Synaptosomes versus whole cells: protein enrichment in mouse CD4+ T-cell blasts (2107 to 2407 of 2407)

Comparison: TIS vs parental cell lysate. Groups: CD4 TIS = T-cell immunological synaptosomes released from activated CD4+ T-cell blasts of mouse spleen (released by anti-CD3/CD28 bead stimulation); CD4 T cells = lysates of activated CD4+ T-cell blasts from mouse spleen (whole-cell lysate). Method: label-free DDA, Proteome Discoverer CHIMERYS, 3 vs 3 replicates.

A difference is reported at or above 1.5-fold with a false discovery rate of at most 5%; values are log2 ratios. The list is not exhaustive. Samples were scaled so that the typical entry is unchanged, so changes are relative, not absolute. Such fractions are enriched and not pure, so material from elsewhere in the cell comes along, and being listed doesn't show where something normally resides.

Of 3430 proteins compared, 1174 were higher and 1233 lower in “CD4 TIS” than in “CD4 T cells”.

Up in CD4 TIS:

| gene | protein id | protein name | log2 ratio | same direction in |
| --- | --- | --- | --- | --- |
| Bin2 | D3Z6Q9 | Bridging integrator 2 | +1.4 | 3/3 |
| Nanp | Q9CPT3 | N-acylneuraminate-9-phosphatase | +1.4 | 3/3 |
| Ebp | P70245 | 3-beta-hydroxysteroid-Delta(8),Delta(7)-isomerase | +1.3 | 2/2 |
| Tmod3 | Q9JHJ0 | Tropomodulin-3 | +1.3 | 3/3 |
| Vps36 | Q91XD6 | Vacuolar protein-sorting-associated protein 36 | +1.3 | 3/3 |
| Ccnb1 | P24860 | G2/mitotic-specific cyclin-B1 | +1.3 | 3/3 |
| Hdac7 | Q8C2B3 | Histone deacetylase 7 | +1.3 | 3/3 |
| Cd274 | Q9EP73 | Programmed cell death 1 ligand 1 | +1.3 | 3/3 |
| Irgm1 | Q60766 | Immunity-related GTPase family M protein 1 | +1.3 | 3/3 |
| Rock2 | P70336 | Rho-associated protein kinase 2 | +1.3 | 2/2 |
| Tnfsf14 | Q9QYH9 | Tumor necrosis factor ligand superfamily member 14 | +1.3 | 3/3 |
| Cpne1 | Q8C166 | Copine-1 | +1.3 | 3/3 |
| Wdr6 | Q99ME2 | tRNA (34-2'-O)-methyltransferase regulator WDR6 | +1.3 | 3/3 |
| Frs2 | Q8C180 | Fibroblast growth factor receptor substrate 2 | +1.3 | 3/3 |
| Huwe1 | Q7TMY8 | E3 ubiquitin-protein ligase HUWE1 | +1.3 | 3/3 |
| Cpsf2 | O35218 | Cleavage and polyadenylation specificity factor subunit 2 | +1.3 | 3/3 |
| Cd69 | P37217 | Early activation antigen CD69 | +1.3 | 3/3 |
| Sh2d1a | O88890 | SH2 domain-containing protein 1A | +1.3 | 3/3 |
| Ttc7b | E9Q6P5 | Tetratricopeptide repeat protein 7B | +1.3 | 3/3 |
| Diaph1 | O08808 | Protein diaphanous homolog 1 | +1.3 | 3/3 |
| Cd200 | O54901 | OX-2 membrane glycoprotein | +1.3 | 3/3 |
| Gch1 | Q05915 | GTP cyclohydrolase 1 | +1.3 | 2/2 |
| Anxa5 | P48036 | Annexin A5 | +1.3 | 3/3 |
| Atg5 | Q99J83 | Autophagy protein 5 | +1.3 | 2/2 |
| Ywhaz | P63101 | 14-3-3 protein zeta/delta | +1.3 | 3/3 |
| Sltm | Q8CH25 | SAFB-like transcription modulator | +1.3 | 3/3 |
| Bicd2 | Q921C5 | Protein bicaudal D homolog 2 | +1.3 | 3/3 |
| Snx2 | Q9CWK8 | Sorting nexin-2 | +1.3 | 3/3 |
| Capg | P24452 | Macrophage-capping protein | +1.2 | 3/3 |
| Klc2 | O88448 | Kinesin light chain 2 | +1.2 | 3/3 |
| Ywhab | Q9CQV8 | 14-3-3 protein beta/alpha | +1.2 | 3/3 |
| Rps6ka3 | P18654 | Ribosomal protein S6 kinase alpha-3 | +1.2 | 3/3 |
| Fbxo6 | Q9QZN4 | F-box only protein 6 | +1.2 | 2/2 |
| Xrn1 | P97789 | 5'-3' exoribonuclease 1 | +1.2 | 2/2 |
| Lpxn | Q99N69 | Leupaxin | +1.2 | 3/3 |
| Atp6v0d1 | P51863 | V-type proton ATPase subunit d 1 | +1.2 | 3/3 |
| Add1 | Q9QYC0 | Alpha-adducin | +1.2 | 3/3 |
| Ppp1cb | P62141 | Serine/threonine-protein phosphatase PP1-beta catalytic subunit | +1.2 | 3/3 |
| Rab1b | Q9D1G1 | Ras-related protein Rab-1B | +1.2 | 3/3 |
| Nmnat1 | Q9EPA7 | Nicotinamide/nicotinic acid mononucleotide adenylyltransferase 1 | +1.2 | 3/3 |
| Tmem185b | Q8R3R5 | Transmembrane protein 185B | +1.2 | 3/3 |
| Dst | Q91ZU6 | Dystonin | +1.2 | 2/2 |
| Ktn1 | Q61595 | Kinectin | +1.2 | 3/3 |
| Sipa1l3 | G3X9J0 | Signal-induced proliferation-associated 1-like protein 3 | +1.2 | 3/3 |
| Stag1 | Q9D3E6 | Cohesin subunit SA-1 | +1.2 | 3/3 |
| Capns1 | O88456 | Calpain small subunit 1 | +1.2 | 3/3 |
| Crip1 | P63254 | Cysteine-rich protein 1 | +1.2 | 3/3 |
| Flot1 | O08917 | Flotillin-1 | +1.2 | 3/3 |
| Ndrg3 | Q9QYF9 | Protein NDRG3 | +1.2 | 3/3 |
| Ap2m1 | P84091 | AP-2 complex subunit mu | +1.2 | 3/3 |
| Pik3r1 | P26450 | Phosphatidylinositol 3-kinase regulatory subunit alpha | +1.2 | 3/3 |
| Ppp3r1 | Q63810 | Calcineurin subunit B type 1 | +1.2 | 3/3 |
| Arhgap15 | Q811M1 | Rho GTPase-activating protein 15 | +1.2 | 3/3 |
| Morc3 | F7BJB9 | MORC family CW-type zinc finger protein 3 | +1.2 | 3/3 |
| Adi1 | Q99JT9 | Acireductone dioxygenase | +1.2 | 3/3 |
| Arhgef1 | Q61210 | Rho guanine nucleotide exchange factor 1 | +1.2 | 3/3 |
| Nt5c3b | Q3UFY7 | 7-methylguanosine phosphate-specific 5'-nucleotidase | +1.2 | 3/3 |
| Sacm1l | Q9EP69 | Phosphatidylinositol-3-phosphatase SAC1 | +1.2 | 3/3 |
| Dnm2 | P39054 | Dynamin-2 | +1.1 | 3/3 |
| Rps7 | P62082 | Small ribosomal subunit protein eS7 | +1.1 | 3/3 |
| Fam177a1 | Q8BR63 | Protein FAM177A1 | +1.1 | 3/3 |
| Gng5 | Q80SZ7 | Guanine nucleotide-binding protein G(I)/G(S)/G(O) subunit gamma-5 | +1.1 | 3/3 |
| Cul5 | Q9D5V5 | Cullin-5 | +1.1 | 3/3 |
| Sec63 | Q8VHE0 | Translocation protein SEC63 homolog | +1.1 | 3/3 |
| Rassf2 | Q8BMS9 | Ras association domain-containing protein 2 | +1.1 | 3/3 |
| Eps15 | P42567 | Epidermal growth factor receptor substrate 15 | +1.1 | 3/3 |
| Vav1 | P27870 | Proto-oncogene vav | +1.1 | 3/3 |
| Rars2 | Q3U186 | Probable arginine--tRNA ligase, mitochondrial | +1.1 | 3/3 |
| Rnpep | Q8VCT3 | Aminopeptidase B | +1.1 | 3/3 |
| Pdlim1 | O70400 | PDZ and LIM domain protein 1 | +1.1 | 3/3 |
| Fas | P25446 | Tumor necrosis factor receptor superfamily member 6 | +1.1 | 3/3 |
| Dhx8 | A2A4P0 | ATP-dependent RNA helicase DHX8 | +1.1 | 3/3 |
| Eml4 | Q3UMY5 | Echinoderm microtubule-associated protein-like 4 | +1.1 | 3/3 |
| Atp13a1 | Q9EPE9 | Endoplasmic reticulum transmembrane helix translocase | +1.1 | 3/3 |
| Pitpnc1 | Q8K4R4 | Cytoplasmic phosphatidylinositol transfer protein 1 | +1.1 | 3/3 |
| Ube2v2 | Q9D2M8 | Ubiquitin-conjugating enzyme E2 variant 2 | +1.1 | 3/3 |
| Calm2 | P0DP27 | Calmodulin-2 | +1.1 | 3/3 |
| Copg1 | Q9QZE5 | Coatomer subunit gamma-1 | +1.1 | 3/3 |
| Dgka | O88673 | Diacylglycerol kinase alpha | +1.1 | 3/3 |
| Glg1 | Q61543 | Golgi apparatus protein 1 | +1.1 | 3/3 |
| Cstf3 | Q99LI7 | Cleavage stimulation factor subunit 3 | +1.0 | 3/3 |
| Eif3a | P23116 | Eukaryotic translation initiation factor 3 subunit A | +1.0 | 3/3 |
| Yars2 | Q8BYL4 | Tyrosine--tRNA ligase, mitochondrial | +1.0 | 3/3 |
| Nob1 | Q8BW10 | RNA-binding protein NOB1 | +1.0 | 3/3 |
| Sh3kbp1 | Q8R550 | SH3 domain-containing kinase-binding protein 1 | +1.0 | 3/3 |
| Aak1 | Q3UHJ0 | AP2-associated protein kinase 1 | +1.0 | 3/3 |
| Sh3d21 | Q7TSG5 | SH3 domain-containing protein 21 | +1.0 | 3/3 |
| Tmed5 | Q9CXE7 | Transmembrane emp24 domain-containing protein 5 | +1.0 | 3/3 |
| Stx8 | O88983 | Syntaxin-8 | +1.0 | 3/3 |
| Clasp2 | Q8BRT1 | CLIP-associating protein 2 | +1.0 | 3/3 |
| Gdi2 | Q61598 | Rab GDP dissociation inhibitor beta | +1.0 | 3/3 |
| Lypla1 | P97823 | Acyl-protein thioesterase 1 | +1.0 | 3/3 |
| Gpd2 | Q64521 | Glycerol-3-phosphate dehydrogenase, mitochondrial | +1.0 | 3/3 |
| Lag3 | Q61790 | Lymphocyte activation gene 3 protein | +1.0 | 3/3 |
| Atp6v1b2 | P62814 | V-type proton ATPase subunit B, brain isoform | +1.0 | 3/3 |
| Gpx4 | O70325 | Phospholipid hydroperoxide glutathione peroxidase GPX4 | +1.0 | 3/3 |
| Gemin5 | Q8BX17 | Gem-associated protein 5 | +1.0 | 3/3 |
| Hpcal1 | P62748 | Hippocalcin-like protein 1 | +1.0 | 3/3 |
| Itih5 | Q8BJD1 | Inter-alpha-trypsin inhibitor heavy chain H5 | +1.0 | 3/3 |
| Rab6a | P35279 | Ras-related protein Rab-6A | +1.0 | 3/3 |
| Sipa1l1 | Q8C0T5 | Signal-induced proliferation-associated 1-like protein 1 | +1.0 | 3/3 |
| Zc3hav1 | Q3UPF5 | Zinc finger CCCH-type antiviral protein 1 | +1.0 | 3/3 |
| Capza1 | P47753 | F-actin-capping protein subunit alpha-1 | +1.0 | 3/3 |
| Ube3d | Q8BX13 | E3 ubiquitin-protein ligase E3D | +1.0 | 3/3 |
| Ahcyl1 | Q80SW1 | S-adenosylhomocysteine hydrolase-like protein 1 | +1.0 | 3/3 |
| Arhgap1 | Q5FWK3 | Rho GTPase-activating protein 1 | +0.9 | 3/3 |
| Myh14 | Q6URW6 | Myosin-14 | +0.9 | 3/3 |
| Ube3a | O08759 | Ubiquitin-protein ligase E3A | +0.9 | 3/3 |
| Hdac2 | P70288 | Histone deacetylase 2 | +0.9 | 3/3 |
| Il2rg | P34902 | Cytokine receptor common subunit gamma | +0.9 | 3/3 |
| Rnps1 | Q99M28 | RNA-binding protein with serine-rich domain 1 | +0.9 | 3/3 |
| Map2k2 | Q63932 | Dual specificity mitogen-activated protein kinase kinase 2 | +0.9 | 3/3 |
| Hmbs | P22907 | Porphobilinogen deaminase | +0.9 | 3/3 |
| Glo1 | Q9CPU0 | Lactoylglutathione lyase | +0.9 | 3/3 |
| Trip4 | Q9QXN3 | Activating signal cointegrator 1 | +0.9 | 3/3 |
| Septin11 | Q8C1B7 | Septin-11 | +0.9 | 3/3 |
| Lamp2 | P17047 | Lysosome-associated membrane glycoprotein 2 | +0.9 | 3/3 |
| Gsn | P13020 | Gelsolin | +0.9 | 3/3 |
| Lamtor1 | Q9CQ22 | Ragulator complex protein LAMTOR1 | +0.9 | 3/3 |
| Tbl2 | Q9R099 | Transducin beta-like protein 2 | +0.9 | 3/3 |
| Paip1 | Q8VE62 | Polyadenylate-binding protein-interacting protein 1 | +0.9 | 3/3 |
| Keap1 | Q9Z2X8 | Kelch-like ECH-associated protein 1 | +0.9 | 3/3 |
| Ccs | Q9WU84 | Copper chaperone for superoxide dismutase | +0.9 | 3/3 |
| Cul1 | Q9WTX6 | Cullin-1 | +0.9 | 3/3 |
| Rps10 | P63325 | Small ribosomal subunit protein eS10 | +0.9 | 3/3 |
| Rbmxl1 | Q91VM5 | RNA binding motif protein, X-linked-like-1 | +0.9 | 3/3 |
| Kpna3 | O35344 | Importin subunit alpha-4 | +0.9 | 3/3 |
| Pef1 | Q8BFY6 | Peflin | +0.9 | 3/3 |
| Ppp2r2a | Q6P1F6 | Serine/threonine-protein phosphatase 2A 55 kDa regulatory subunit B alpha isoform | +0.9 | 3/3 |
| Rtn3 | Q9ES97 | Reticulon-3 | +0.9 | 3/3 |
| Mvp | Q9EQK5 | Major vault protein | +0.9 | 3/3 |
| Wdr37 | Q8CBE3 | WD repeat-containing protein 37 | +0.9 | 3/3 |
| Ripk1 | Q60855 | Receptor-interacting serine/threonine-protein kinase 1 | +0.9 | 3/3 |
| Mapk3 | Q63844 | Mitogen-activated protein kinase 3 | +0.8 | 3/3 |
| Akr1c13 | Q8VC28 | Aldo-keto reductase family 1 member C13 | +0.8 | 3/3 |
| Ptpn6 | P29351 | Tyrosine-protein phosphatase non-receptor type 6 | +0.8 | 3/3 |
| Aldh16a1 | Q571I9 | Aldehyde dehydrogenase family 16 member A1 | +0.8 | 2/2 |
| Pmm2 | Q9Z2M7 | Phosphomannomutase 2 | +0.8 | 3/3 |
| Add3 | Q9QYB5 | Gamma-adducin | +0.8 | 3/3 |
| Pigt | Q8BXQ2 | GPI-anchor transamidase component PIGT | +0.8 | 2/2 |
| Arfip1 | G5E8V9 | Arfaptin-1 | +0.8 | 3/3 |
| Gzmc | P08882 | Granzyme C | +0.8 | 3/3 |
| Mical1 | Q8VDP3 | [F-actin]-monooxygenase MICAL1 | +0.8 | 3/3 |
| Cnnm2 | Q3TWN3 | Metal transporter CNNM2 | +0.8 | 3/3 |
| Ubr4 | A2AN08 | E3 ubiquitin-protein ligase UBR4 | +0.8 | 3/3 |
| Ap2a1 | P17426 | AP-2 complex subunit alpha-1 | +0.8 | 3/3 |
| Sash3 | Q8K352 | SAM and SH3 domain-containing protein 3 | +0.8 | 3/3 |
| Arhgdib | Q61599 | Rho GDP-dissociation inhibitor 2 | +0.8 | 3/3 |
| Ufc1 | Q9CR09 | Ubiquitin-fold modifier-conjugating enzyme 1 | +0.8 | 3/3 |
| Ugp2 | Q91ZJ5 | UTP--glucose-1-phosphate uridylyltransferase | +0.8 | 3/3 |
| Pgm1 | Q9D0F9 | Phosphoglucomutase-1 | +0.8 | 3/3 |
| Pik3cd | O35904 | Phosphatidylinositol 4,5-bisphosphate 3-kinase catalytic subunit delta isoform | +0.7 | 3/3 |
| Dnaja2 | Q9QYJ0 | DnaJ homolog subfamily A member 2 | +0.7 | 3/3 |
| Lrrc8c | Q8R502 | Volume-regulated anion channel subunit LRRC8C | +0.7 | 3/3 |
| Hprt1 | P00493 | Hypoxanthine-guanine phosphoribosyltransferase | +0.7 | 3/3 |
| Piezo1 | E2JF22 | Piezo-type mechanosensitive ion channel component 1 | +0.7 | 3/3 |
| Metap2 | O08663 | Methionine aminopeptidase 2 | +0.7 | 3/3 |
| Plcg1 | Q62077 | 1-phosphatidylinositol 4,5-bisphosphate phosphodiesterase gamma-1 | +0.7 | 3/3 |
| Ap1b1 | O35643 | AP-1 complex subunit beta-1 | +0.7 | 3/3 |
| Tpm4 | Q6IRU2 | Tropomyosin alpha-4 chain | +0.7 | 3/3 |
| Fkbp1a | P26883 | Peptidyl-prolyl cis-trans isomerase FKBP1A | +0.7 | 3/3 |
| Stk4 | Q9JI11 | Serine/threonine-protein kinase 4 | +0.7 | 3/3 |
| Mtarc2 | Q922Q1 | Mitochondrial amidoxime reducing component 2 | +0.7 | 3/3 |
| Copb2 | O55029 | Coatomer subunit beta' | +0.7 | 3/3 |
| Pi4k2b | Q8CBQ5 | Phosphatidylinositol 4-kinase type 2-beta | +0.7 | 3/3 |
| Themis | Q8BGW0 | Protein THEMIS | +0.7 | 3/3 |
| Zwilch | Q8R060 | Protein zwilch homolog | +0.7 | 3/3 |
| Ncdn | Q9Z0E0 | Neurochondrin | +0.7 | 3/3 |
| Hspa8 | P63017 | Heat shock cognate 71 kDa protein | +0.6 | 3/3 |
| Lamtor3 | O88653 | Ragulator complex protein LAMTOR3 | +0.6 | 3/3 |
| Casp8 | O89110 | Caspase-8 | +0.6 | 3/3 |
| Fibp | Q9JI19 | Acidic fibroblast growth factor intracellular-binding protein | +0.6 | 3/3 |
| Nme2 | Q01768 | Nucleoside diphosphate kinase B | +0.6 | 3/3 |
| Gsto1 | O09131 | Glutathione S-transferase omega-1 | +0.6 | 3/3 |
| Sptan1 | P16546 | Spectrin alpha chain, non-erythrocytic 1 | +0.6 | 3/3 |
| Pfn1 | P62962 | Profilin-1 | +0.6 | 3/3 |
| Oxsr1 | Q6P9R2 | Serine/threonine-protein kinase OSR1 | +0.6 | 3/3 |
| Ppp2r1a | Q76MZ3 | Serine/threonine-protein phosphatase 2A 65 kDa regulatory subunit A alpha isoform | +0.6 | 3/3 |
| Cdk1 | P11440 | Cyclin-dependent kinase 1 | +0.6 | 3/3 |
| Capn2 | O08529 | Calpain-2 catalytic subunit | +0.6 | 3/3 |

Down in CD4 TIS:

| gene | protein id | name | log2 ratio | same direction in |
| --- | --- | --- | --- | --- |
| Psmd6 | Q99JI4 | 26S proteasome non-ATPase regulatory subunit 6 | -1.0 | 3/3 |
| Rbbp5 | Q8BX09 | Retinoblastoma-binding protein 5 | -1.0 | 3/3 |
| Polr2h | Q923G2 | DNA-directed RNA polymerases I, II, and III subunit RPABC3 | -1.0 | 3/3 |
| Fh | P97807 | Fumarate hydratase, mitochondrial | -1.0 | 3/3 |
| Faf1 | P54731 | FAS-associated factor 1 | -1.0 | 3/3 |
| Asf1a | Q9CQE6 | Histone chaperone ASF1A | -1.0 | 3/3 |
| Nbeal2 | Q6ZQA0 | Neurobeachin-like protein 2 | -1.0 | 3/3 |
| Pcbp2 | Q61990 | Poly(rC)-binding protein 2 | -1.0 | 3/3 |
| Psmb10 | O35955 | Proteasome subunit beta type-10 | -1.0 | 3/3 |
| Ppib | P24369 | Peptidyl-prolyl cis-trans isomerase B | -1.0 | 3/3 |
| Rps8 | P62242 | Small ribosomal subunit protein eS8 | -1.0 | 3/3 |
| Camk2d | Q6PHZ2 | Calcium/calmodulin-dependent protein kinase type II subunit delta | -1.0 | 3/3 |
| Mia2 | Q91ZV0 | Melanoma inhibitory activity protein 2 | -1.0 | 3/3 |
| Tomm40 | Q9QYA2 | Mitochondrial import receptor subunit TOM40 homolog | -1.0 | 3/3 |
| Rpl21 | O09167 | Large ribosomal subunit protein eL21 | -1.0 | 3/3 |
| Psma3 | O70435 | Proteasome subunit alpha type-3 | -1.0 | 3/3 |
| Nsfl1c | Q9CZ44 | NSFL1 cofactor p47 | -1.0 | 3/3 |
| Tubb4b | P68372 | Tubulin beta-4B chain | -1.0 | 3/3 |
| Wdr46 | Q9Z0H1 | WD repeat-containing protein 46 | -1.0 | 3/3 |
| Mif | P34884 | Macrophage migration inhibitory factor | -1.0 | 3/3 |
| Nup210 | Q9QY81 | Nuclear pore membrane glycoprotein 210 | -1.0 | 3/3 |
| Tubb5 | P99024 | Tubulin beta-5 chain | -1.0 | 3/3 |
| Ptges3 | Q9R0Q7 | Prostaglandin E synthase 3 | -1.0 | 3/3 |
| Rpl27 | P61358 | Large ribosomal subunit protein eL27 | -1.0 | 3/3 |
| Psmb9 | O35522 | Proteasome subunit beta type-9 | -1.0 | 3/3 |
| Psmb6 | Q60692 | Proteasome subunit beta type-6 | -0.9 | 3/3 |
| Prdx3 | P20108 | Thioredoxin-dependent peroxide reductase, mitochondrial | -0.9 | 3/3 |
| Vrk1 | Q80X41 | Serine/threonine-protein kinase VRK1 | -0.9 | 2/2 |
| Psma4 | Q9R1P0 | Proteasome subunit alpha type-4 | -0.9 | 3/3 |
| Stip1 | Q60864 | Stress-induced-phosphoprotein 1 | -0.9 | 3/3 |
| Dync1h1 | Q9JHU4 | Cytoplasmic dynein 1 heavy chain 1 | -0.9 | 3/3 |
| Syncrip | Q7TMK9 | Heterogeneous nuclear ribonucleoprotein Q | -0.9 | 3/3 |
| Nutf2 | P61971 | Nuclear transport factor 2 | -0.9 | 3/3 |
| Eloc | P83940 | Elongin-C | -0.9 | 3/3 |
| Arfgap2 | Q99K28 | ADP-ribosylation factor GTPase-activating protein 2 | -0.9 | 3/3 |
| Lman1 | Q9D0F3 | Protein ERGIC-53 | -0.9 | 3/3 |
| Cast | P51125 | Calpastatin | -0.9 | 3/3 |
| Myg1 | Q9JK81 | MYG1 exonuclease | -0.9 | 3/3 |
| Hmox2 | O70252 | Heme oxygenase 2 | -0.9 | 3/3 |
| Rpl3 | P27659 | Large ribosomal subunit protein uL3 | -0.9 | 3/3 |
| Ap1m1 | P35585 | AP-1 complex subunit mu-1 | -0.9 | 3/3 |
| Tm9sf3 | Q9ET30 | Transmembrane 9 superfamily member 3 | -0.9 | 3/3 |
| Naxe | Q8K4Z3 | NAD(P)H-hydrate epimerase | -0.9 | 3/3 |
| Mtap | Q9CQ65 | S-methyl-5'-thioadenosine phosphorylase | -0.9 | 3/3 |
| Rexo2 | Q9D8S4 | Oligoribonuclease, mitochondrial | -0.9 | 3/3 |
| Tuba1c | P68373 | Tubulin alpha-1C chain | -0.9 | 3/3 |
| Lrrc20 | Q8CI70 | Leucine-rich repeat-containing protein 20 | -0.9 | 3/3 |
| Baz1b | Q9Z277 | Tyrosine-protein kinase BAZ1B | -0.9 | 3/3 |
| Wdr26 | Q8C6G8 | WD repeat-containing protein 26 | -0.9 | 3/3 |
| Ppp5c | Q60676 | Serine/threonine-protein phosphatase 5 | -0.9 | 3/3 |
| Zmpste24 | Q80W54 | CAAX prenyl protease 1 homolog | -0.9 | 3/3 |
| Psma6 | Q9QUM9 | Proteasome subunit alpha type-6 | -0.9 | 3/3 |
| Papola | Q61183 | Poly(A) polymerase alpha | -0.9 | 3/3 |
| Por | P37040 | NADPH--cytochrome P450 reductase | -0.9 | 3/3 |
| Dars1 | Q922B2 | Aspartate--tRNA ligase, cytoplasmic | -0.8 | 3/3 |
| Ctsd | P18242 | Cathepsin D | -0.8 | 3/3 |
| Cat | P24270 | Catalase | -0.8 | 3/3 |
| Rpl10 | Q6ZWV3 | Large ribosomal subunit protein uL16 | -0.8 | 3/3 |
| Sec62 | Q8BU14 | Translocation protein SEC62 | -0.8 | 3/3 |
| Nol6 | Q8R5K4 | Nucleolar protein 6 | -0.8 | 3/3 |
| Acadvl | P50544 | Very long-chain specific acyl-CoA dehydrogenase, mitochondrial | -0.8 | 3/3 |
| Flii | Q9JJ28 | Protein flightless-1 homolog | -0.8 | 3/3 |
| Kntc1 | Q8C3Y4 | Kinetochore-associated protein 1 | -0.8 | 3/3 |
| Usp5 | P56399 | Ubiquitin carboxyl-terminal hydrolase 5 | -0.8 | 3/3 |
| Ipo5 | Q8BKC5 | Importin-5 | -0.8 | 3/3 |
| Erp44 | Q9D1Q6 | Endoplasmic reticulum resident protein 44 | -0.8 | 3/3 |
| Gfus | P23591 | GDP-L-fucose synthase | -0.8 | 3/3 |
| Magoh | P61327 | Protein mago nashi homolog | -0.8 | 3/3 |
| Nampt | Q99KQ4 | Nicotinamide phosphoribosyltransferase | -0.8 | 3/3 |
| Xpnpep1 | Q6P1B1 | Xaa-Pro aminopeptidase 1 | -0.8 | 3/3 |
| Prmt5 | Q8CIG8 | Protein arginine N-methyltransferase 5 | -0.8 | 3/3 |
| Tars1 | Q9D0R2 | Threonine--tRNA ligase 1, cytoplasmic | -0.8 | 3/3 |
| Pbdc1 | Q9D0B6 | Protein PBDC1 | -0.8 | 3/3 |
| Ipo7 | Q9EPL8 | Importin-7 | -0.8 | 3/3 |
| Eif4a1 | P60843 | Eukaryotic initiation factor 4A-I | -0.8 | 3/3 |
| Pwp1 | Q99LL5 | Periodic tryptophan protein 1 homolog | -0.8 | 3/3 |
| Rpl35a | O55142 | Large ribosomal subunit protein eL33 | -0.8 | 3/3 |
| Rps6 | P62754 | Small ribosomal subunit protein eS6 | -0.8 | 3/3 |
| Psma7 | Q9Z2U0 | Proteasome subunit alpha type-7 | -0.8 | 3/3 |
| Etf1 | Q8BWY3 | Eukaryotic peptide chain release factor subunit 1 | -0.8 | 3/3 |
| Rps9 | Q6ZWN5 | Small ribosomal subunit protein uS4 | -0.8 | 3/3 |
| Ppp6c | Q9CQR6 | Serine/threonine-protein phosphatase 6 catalytic subunit | -0.8 | 3/3 |
| Mlec | Q6ZQI3 | Malectin | -0.8 | 3/3 |
| Endod1 | Q8C522 | Endonuclease domain-containing 1 protein | -0.8 | 3/3 |
| Ppid | Q9CR16 | Peptidyl-prolyl cis-trans isomerase D | -0.8 | 3/3 |
| Tnpo1 | Q8BFY9 | Transportin-1 | -0.8 | 3/3 |
| Chchd3 | Q9CRB9 | MICOS complex subunit Mic19 | -0.8 | 3/3 |
| Sars1 | P26638 | Serine--tRNA ligase, cytoplasmic | -0.8 | 3/3 |
| Kif23 | E9Q5G3 | Kinesin-like protein KIF23 | -0.8 | 3/3 |
| Caprin1 | Q60865 | Caprin-1 | -0.7 | 3/3 |
| Pcbp1 | P60335 | Poly(rC)-binding protein 1 | -0.7 | 3/3 |
| Cad | B2RQC6 | Multifunctional protein CAD | -0.7 | 3/3 |
| Rpl5 | P47962 | Large ribosomal subunit protein uL18 | -0.7 | 3/3 |
| Rps2 | P25444 | Small ribosomal subunit protein uS5 | -0.7 | 3/3 |
| Psmd13 | Q9WVJ2 | 26S proteasome non-ATPase regulatory subunit 13 | -0.7 | 3/3 |
| Nans | Q99J77 | N-acetylneuraminate-9-phosphate synthase | -0.7 | 3/3 |
| Rpl6 | P47911 | Large ribosomal subunit protein eL6 | -0.7 | 3/3 |
| Nol11 | Q8BJW5 | Nucleolar protein 11 | -0.7 | 3/3 |
| Sec23ip | Q6NZC7 | SEC23-interacting protein | -0.7 | 3/3 |
| Nudc | O35685 | Nuclear migration protein nudC | -0.7 | 3/3 |
| Ndufa8 | Q9DCJ5 | NADH dehydrogenase [ubiquinone] 1 alpha subcomplex subunit 8 | -0.7 | 3/3 |
| Hspa4 | Q61316 | Heat shock 70 kDa protein 4 | -0.7 | 3/3 |
| Ptbp3 | Q8BHD7 | Polypyrimidine tract-binding protein 3 | -0.7 | 3/3 |
| Ddx46 | Q569Z5 | Probable ATP-dependent RNA helicase DDX46 | -0.7 | 3/3 |
| Psme1 | P97371 | Proteasome activator complex subunit 1 | -0.7 | 3/3 |
| Cacybp | Q9CXW3 | Calcyclin-binding protein | -0.7 | 3/3 |
| Sec23b | Q9D662 | Protein transport protein Sec23B | -0.7 | 3/3 |
| Nup93 | Q8BJ71 | Nuclear pore complex protein Nup93 | -0.7 | 3/3 |
| Hsp90aa1 | P07901 | Heat shock protein HSP 90-alpha | -0.7 | 3/3 |
| Psmc5 | P62196 | 26S proteasome regulatory subunit 8 | -0.7 | 3/3 |
| Yars1 | Q91WQ3 | Tyrosine--tRNA ligase, cytoplasmic | -0.7 | 3/3 |
| Gps1 | Q99LD4 | COP9 signalosome complex subunit 1 | -0.7 | 3/3 |
| Cct2 | P80314 | T-complex protein 1 subunit beta | -0.6 | 3/3 |
| Cct6a | P80317 | T-complex protein 1 subunit zeta | -0.6 | 3/3 |
| Lta4h | P24527 | Leukotriene A-4 hydrolase | -0.6 | 3/3 |
| Lgals3bp | Q07797 | Galectin-3-binding protein | -0.6 | 3/3 |
| Abcf2 | Q99LE6 | ATP-binding cassette sub-family F member 2 | -0.6 | 3/3 |
| Pfkl | P12382 | ATP-dependent 6-phosphofructokinase, liver type | -0.6 | 3/3 |
| Prdx5 | P99029 | Peroxiredoxin-5, mitochondrial | -0.6 | 3/3 |
| Lap3 | Q9CPY7 | Cytosol aminopeptidase | -0.6 | 3/3 |
| Kpna2 | P52293 | Importin subunit alpha-1 | -0.6 | 3/3 |